== Glycine max AAA+ ATPase domain-containing protein (A0A0R0EXW6) ==

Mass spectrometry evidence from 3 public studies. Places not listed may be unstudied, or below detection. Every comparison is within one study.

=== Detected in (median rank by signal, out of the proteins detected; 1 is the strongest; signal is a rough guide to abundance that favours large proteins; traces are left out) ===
- leaf  rank 840 of 7200 (1 study)
- alternative protein food  rank 660 of 4300 (1 study)
- seed  rank 620 of 3500 (1 study)